# NCU01235 (Splicing factor 3a subunit 3), Neurospora crassa

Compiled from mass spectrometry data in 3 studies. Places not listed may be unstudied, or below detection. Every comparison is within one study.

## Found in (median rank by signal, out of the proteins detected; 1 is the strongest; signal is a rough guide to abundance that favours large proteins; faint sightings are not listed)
- conidia: no. 1400 of 3600 (1 study)
- mycelium: no. 1800 of 3600 (1 study)
- cultured cells: no. 2000 of 3200 (2 studies, 1800 to 2200)